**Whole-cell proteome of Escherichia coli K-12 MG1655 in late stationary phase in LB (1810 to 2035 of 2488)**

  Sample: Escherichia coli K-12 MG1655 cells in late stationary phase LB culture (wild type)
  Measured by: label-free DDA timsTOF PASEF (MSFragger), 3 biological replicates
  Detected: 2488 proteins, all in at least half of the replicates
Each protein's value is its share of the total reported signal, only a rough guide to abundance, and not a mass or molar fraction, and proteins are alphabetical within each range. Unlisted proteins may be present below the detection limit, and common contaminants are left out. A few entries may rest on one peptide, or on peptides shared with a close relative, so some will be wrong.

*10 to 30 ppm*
aes (Acetyl esterase) [A7ZIN6]; agaR (Putative aga operon transcriptional repressor) [P0ACK2]; agaV (N-acetylgalactosamine-specific phosphotransferase enzyme IIB component 2) [P42904]; allB (Allantoinase) [B1LKD0]; allC (Allantoate amidohydrolase) [P77425]; ampE (Protein AmpE) [P0AE14]; apbE (FAD:protein FMN transferase) [P0AB85]; araG (Arabinose import ATP-binding protein AraG) [P0AAF3]; arnB (UDP-4-amino-4-deoxy-L-arabinose--oxoglutarate aminotransferase) [P77690]; aroF (Phospho-2-dehydro-3-deoxyheptonate aldolase, Tyr-sensitive) [P00888]; artQ (Arginine ABC transporter permease protein ArtQ) [P0AE34]; atoC (Regulatory protein AtoC) [Q06065]; atpB (ATP synthase subunit a) [A1AHR8]; baeS (Signal transduction histidine-protein kinase BaeS) [P30847]; bdcR (HTH-type transcriptional repressor BdcR) [P39334]; betI (HTH-type transcriptional regulator BetI) [A7ZI52].
bisC (Biotin sulfoxide reductase) [P20099]; bluR (HTH-type transcriptional repressor BluR) [P75989]; ccmH (Cytochrome c-type biogenesis protein CcmH) [P0ABM9]; cedA (Cell division activator CedA) [A1ABR2]; chaB (Putative cation transport regulator ChaB) [P0AE63]; chbG (Chitooligosaccharide deacetylase) [A8A0S5]; cirA (Colicin I receptor) [P17315]; clcA (H(+)/Cl(-) exchange transporter ClcA) [A1A7K1]; clsC (Cardiolipin synthase C) [P75919]; coaE (Dephospho-CoA kinase) [P0A6I9]; cpdA (3',5'-cyclic adenosine monophosphate phosphodiesterase CpdA) [P0AEW4]; creC (Sensor protein CreC) [P08401]; csrA (Translational regulator CsrA) [A7ZQC4]; cyaY (Iron-sulfur cluster assembly protein CyaY) [A7ZU09]; cysA (Sulfate/thiosulfate import ATP-binding protein CysA) [P16676]; cysC (Adenylyl-sulfate kinase) [A7ZQJ4].
dbpA (ATP-dependent RNA helicase DbpA) [P21693]; dctA (C4-dicarboxylate transport protein) [A1AH70]; dctR (HTH-type transcriptional regulator DctR) [P37195]; dcuA (C4-dicarboxylate transporter DcuA) [P0ABN5]; dcuS (Sensor histidine kinase DcuS) [P0AEC8]; dinG (ATP-dependent DNA helicase DinG) [P27296]; dmlR (HTH-type transcriptional regulator DmlR) [P76250]; dmsA (Dimethyl sulfoxide reductase DmsA) [P18775]; dmsB (Anaerobic dimethyl sulfoxide reductase chain B) [P18776]; dnaT (Replication restart protein DnaT) [A1AJN5]; dosC (Diguanylate cyclase DosC) [P0AA89]; druE (Druantia protein DruE) [P0DW38]; edd (Phosphogluconate dehydratase) [P0ADF6]; efeO (Iron uptake system component EfeO) [A1A9S2]; eptC (Phosphoethanolamine transferase EptC) [P0CB39]; fepA (Ferrienterobactin receptor) [P05825].
fes (Iron(III) enterobactin esterase) [P13039]; fetA (Probable iron export ATP-binding protein FetA) [P77279]; fhuE (Hydroxamate siderophore receptor FhuE) [P16869]; fldB (Flavodoxin 2) [P0ABY4]; fliP (Flagellar biosynthetic protein FliP) [P0AC05]; flk (Flagellar regulator flk) [P15286]; frlR (Probable fructoselysine utilization operon transcriptional repressor) [P45544]; ftsI (Peptidoglycan D,D-transpeptidase FtsI) [P0AD68]; ftsK (DNA translocase FtsK) [P46889]; ftsP (Cell division protein FtsP) [P26648]; fucR (L-fucose operon activator) [P0ACK8]; gcl (Glyoxylate carboligase) [P0AEP7]; gcvR (Glycine cleavage system transcriptional repressor) [P0A9I3]; ggaR (HTH-type transcriptional regulator GgaR) [P0ACM5]; glnK (Nitrogen regulatory protein GlnK) [P0AC55]; glpG (Rhomboid protease GlpG) [A1AGU7].
glrK (Sensor histidine kinase GlrK) [P52101]; glxR (2-hydroxy-3-oxopropionate reductase) [P77161]; hdfR (HTH-type transcriptional regulator HdfR) [A7ZTW7]; hipA (Serine/threonine-protein kinase toxin HipA) [P23874]; hisI (Histidine biosynthesis bifunctional protein HisIE) [P06989]; hiuH (5-hydroxyisourate hydrolase) [P76341]; holA (DNA polymerase III subunit delta) [P28630]; htrL (Protein HtrL) [P25666]; hyaE (Hydrogenase-1 operon protein HyaE) [P19931]; hypE (Carbamoyl dehydratase HypE) [P24193]; iclR (Transcriptional repressor IclR) [P16528]; idi (Isopentenyl-diphosphate Delta-isomerase) [A1AF79]; idnO (5-keto-D-gluconate 5-reductase) [P0A9P9]; ilvA (L-threonine dehydratase biosynthetic IlvA) [P04968]; ilvI (Acetolactate synthase isozyme 3 large subunit) [P00893]; intF (Prophage integrase IntF) [P71298].
intZ (Prophage integrase IntZ) [P76542]; kdpD (Sensor protein KdpD) [P21865]; kefC (Glutathione-regulated potassium-efflux system protein KefC) [A7ZHE0]; kefG (Glutathione-regulated potassium-efflux system ancillary protein KefG) [A7ZSM7]; kup (Low affinity potassium transport system protein Kup) [A1AHS7]; lpxT (Lipid A 1-diphosphate synthase) [P76445]; lrhA (Probable HTH-type transcriptional regulator LrhA) [P36771]; lsrC (Autoinducer 2 import system permease protein LsrC) [A8A067]; lysC (Lysine-sensitive aspartokinase 3) [P08660]; lysP (Lysine-specific permease LysP) [P25737]; mdlA (Multidrug resistance-like ATP-binding protein MdlA) [P77265]; mdtA (Multidrug resistance protein MdtA) [A8A1U6]; mdtB (Multidrug resistance protein MdtB) [A1ACT0]; menI (1,4-dihydroxy-2-naphthoyl-CoA hydrolase) [P77781]; mliC (Membrane-bound lysozyme inhibitor of C-type lysozyme) [P28224]; mltC (Membrane-bound lytic murein transglycosylase C) [A1AFE9].
mngR (Mannosyl-D-glycerate transport/metabolism system repressor MngR) [P13669]; mobA (Molybdenum cofactor guanylyltransferase) [P32173]; mocA (Molybdenum cofactor cytidylyltransferase) [Q46810]; motA (Motility protein A) [P09348]; mpaA (Murein peptide amidase A) [P0ACV6]; mqsA (Antitoxin MqsA) [Q46864]; mtlR (Mannitol operon repressor) [P0AF10]; mutT (8-oxo-dGTP diphosphatase) [P08337]; nagE (PTS system N-acetylglucosamine-specific EIICBA component) [P09323]; nanC (N-acetylneuraminic acid outer membrane channel protein NanC) [P69856]; napA (Periplasmic nitrate reductase) [B1X8A2]; nhaP2 (K(+)/H(+) antiporter NhaP2) [A1AAB4]; nhaR (Transcriptional activator protein NhaR) [P0A9G2]; nirB (Nitrite reductase (NADH) large subunit) [P08201]; nuoK (NADH-quinone oxidoreductase subunit K) [A1ADC7]; ogt (Methylated-DNA--protein-cysteine methyltransferase) [P0AFH0].
pabA (Aminodeoxychorismate synthase component 2) [P00903]; pabC (Aminodeoxychorismate lyase) [P28305]; paeA (Polyamine export protein) [P0AE45]; pdeB (Probable cyclic di-GMP phosphodiesterase PdeB) [P77473]; pdeN (Probable cyclic di-GMP phosphodiesterase PdeN) [P76446]; pdxA (4-hydroxythreonine-4-phosphate dehydrogenase) [B1XC53]; pgpC (Phosphatidylglycerophosphatase C) [P0AD42]; pldB (Lysophospholipase L2) [P07000]; pmrD (Signal transduction protein PmrD) [P37590]; pqqL (Probable zinc protease PqqL) [P31828]; pqqU (Pyrroloquinoline quinone transporter) [P76115]; priA (Replication restart protein PriA) [P17888]; priC (Replication restart protein PriC) [P23862]; prlF (Antitoxin PrlF) [P15373]; prpE (Propionate--CoA ligase) [P77495]; prpR (Propionate catabolism operon regulatory protein) [P77743].
pspE (Thiosulfate sulfurtransferase PspE) [P23857]; purK (N5-carboxyaminoimidazole ribonucleotide synthase) [P09029]; purM (Phosphoribosylformylglycinamidine cyclo-ligase) [A8A2Z1]; puuC (NADP/NAD-dependent aldehyde dehydrogenase PuuC) [P23883]; puuR (HTH-type transcriptional regulator PuuR) [P0A9U6]; pxpA (5-oxoprolinase subunit A) [B1IY16]; radD (Putative DNA repair helicase RadD) [P33919]; rbsR (Ribose operon repressor) [P0ACQ0]; rcdA (HTH-type transcriptional regulator RcdA) [P75811]; rclR (RCS-specific HTH-type transcriptional activator RclR) [P77379]; recB (RecBCD enzyme subunit RecB) [P08394]; recG (ATP-dependent DNA helicase RecG) [P24230]; rhlE (ATP-dependent RNA helicase RhlE) [P25888]; rihC (Non-specific ribonucleoside hydrolase RihC) [A7ZVX8]; rimI ([Ribosomal protein bS18]-alanine N-acetyltransferase) [P0A944]; rimP (Ribosome maturation factor RimP) [A1AG75].
rluA (Dual-specificity RNA pseudouridine synthase RluA) [P0AA37]; rnk (Regulator of nucleoside diphosphate kinase) [P0AFW4]; rnt (Ribonuclease T) [A1ABJ5]; rppH (RNA pyrophosphohydrolase) [A7ZQT6]; rsmD (Ribosomal RNA small subunit methyltransferase D) [P0ADX9]; rsmF (Ribosomal RNA small subunit methyltransferase F) [A7ZMV8]; rstB (Sensor protein RstB) [P18392]; ruvA (Holliday junction branch migration complex subunit RuvA) [A1AC22]; ruvC (Crossover junction endodeoxyribonuclease RuvC) [A1AC24]; sapD (Putrescine export system ATP-binding protein SapD) [P0AAH4]; sapF (Putrescine export system ATP-binding protein SapF) [P0AAH8]; sdaC (Serine transporter SdaC) [P0AAD6]; sdiA (Regulatory protein SdiA) [P07026]; secY (Protein translocase subunit SecY) [P0AGA2]; sfsA (Sugar fermentation stimulation protein A) [A7ZHN7]; sgcX (Putative aminopeptidase SgcX) [P39366].
speG (Spermidine N(1)-acetyltransferase) [P0A951]; sseB (Protein SseB) [P0AFZ1]; tcdA (tRNA threonylcarbamoyladenosine dehydratase) [Q46927]; treR (HTH-type transcriptional regulator TreR) [P36673]; trmO (tRNA (adenine(37)-N6)-methyltransferase) [P28634]; uidR (HTH-type transcriptional regulator UidR) [P0ACT6]; ulaR (HTH-type transcriptional regulator UlaR) [A1AJ96]; waaB (Lipopolysaccharide 1,6-galactosyltransferase) [P27127]; wecG (UDP-N-acetyl-D-mannosaminuronic acid transferase) [A7ZTZ8]; xerC (Tyrosine recombinase XerC) [A1AHX9]; xerD (Tyrosine recombinase XerD) [P0A8P8]; xni (Flap endonuclease Xni) [A7ZQP2]; xylR (Xylose operon regulatory protein) [P0ACI3]; yafO (mRNA interferase toxin YafO) [Q47157]; yafS (Uncharacterized protein YafS) [P75672]; yajR (Inner membrane transport protein YajR) [P77726].
ybaV (Uncharacterized protein YbaV) [P0AAR8]; ybbP (Uncharacterized ABC transporter permease YbbP) [P77504]; ybhF (Probable multidrug ABC transporter ATP-binding protein YbhF) [P0A9U1]; ybjL (Putative transport protein YbjL) [A1A986]; ybjN (Uncharacterized protein YbjN) [P0AAY6]; ybjT (Putative NAD(P)-binding protein YbjT) [P75822]; yccF (Inner membrane protein YccF) [P0AB12]; ydgD (Uncharacterized serine protease YdgD) [P76176]; ydhJ (Uncharacterized protein YdhJ) [P76185]; ydjL (Uncharacterized zinc-type alcohol dehydrogenase-like protein YdjL) [P77539]; yecF (Uncharacterized protein YecF) [P0AD07]; yedI (Inner membrane protein YedI) [P46125]; yegU (Uncharacterized protein YegU) [P76418]; yehX (Glycine betaine uptake system ATP-binding protein YehX) [P33360]; yejF (Uncharacterized ABC transporter ATP-binding protein YejF) [P33916]; yfcF (Glutathione S-transferase YfcF) [P77544].
yfeC (Uncharacterized protein YfeC) [P0AD37]; yfeW (Putative D-alanyl-D-alanine carboxypeptidase) [P77619]; yfiL (Uncharacterized protein YfiL) [P11289]; yfjD (UPF0053 inner membrane protein YfjD) [P37908]; ygfF (Uncharacterized oxidoreductase YgfF) [P52037]; yggT (Uncharacterized protein YggT) [P64564]; yghJ (Putative lipoprotein AcfD homolog) [P0CK95]; ygiB (UPF0441 protein YgiB) [A1AFV9]; ygjH (tRNA-binding protein YgjH) [P42589]; yheO (Uncharacterized protein YheO) [P64624]; yhfG (Uncharacterized protein YhfG) [P0ADX5]; yhfZ (Uncharacterized protein YhfZ) [P45552]; yiaJ (DNA-binding transcriptional repressor YiaJ) [P37671]; yibA (Protein YibA) [P0ADK6]; yicS (Uncharacterized protein YicS) [Q0TB41]; yidB (Uncharacterized protein YidB) [P09996].
yigB (5-amino-6-(5-phospho-D-ribitylamino)uracil phosphatase YigB) [P0ADP0]; yjbB (Putative inorganic phosphate export protein YjbB) [Q8X5Z7]; yjhG (D-xylonate dehydratase YjhG) [P39358]; ylaC (Inner membrane protein YlaC) [P0AAS0]; ynbE (Outer membrane lipoprotein YnbE) [P64448]; yneG (Uncharacterized protein YneG) [P76148]; ynfE (Putative dimethyl sulfoxide reductase chain YnfE) [P77374]; ynjA (Uncharacterized protein YnjA) [P76222]; ynjE (Thiosulfate sulfurtransferase YnjE) [P78067]; yphF (ABC transporter periplasmic-binding protein YphF) [P77269]; yqaB (Fructose-1-phosphate phosphatase YqaB) [P77475]; yqcC (Uncharacterized protein YqcC) [Q46919]; yqhC (HTH-type transcriptional regulator YqhC) [Q46855]; yqiB (Uncharacterized protein YqiB) [P0ADU7]; yrbL (Uncharacterized protein YrbL) [P64610]; yrdD (Uncharacterized protein YrdD) [P45771].
ytjB (Probable inner membrane protein Smp) [P0AGC7]; zraS (Sensor histidine kinase ZraS) [P14377].